# VPS4B (Vesicle-fusing ATPase) in Canis lupus

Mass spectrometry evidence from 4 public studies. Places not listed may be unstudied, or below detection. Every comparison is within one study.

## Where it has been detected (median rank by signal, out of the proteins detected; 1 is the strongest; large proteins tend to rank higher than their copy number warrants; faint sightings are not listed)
- endothelial colony-forming cells  #1300 of 7200 (1 study)
- mammary tumor  #1100 of 2000 (1 study)
- SI-6 cells (Canis lupus familiaris with Influenza A virus)  #870 of 1300 (1 study)

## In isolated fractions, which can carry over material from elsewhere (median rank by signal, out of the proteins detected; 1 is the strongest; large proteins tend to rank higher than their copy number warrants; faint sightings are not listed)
- dog uterine stromal cells, extracellular vesicles  #160 of 2200 (1 study)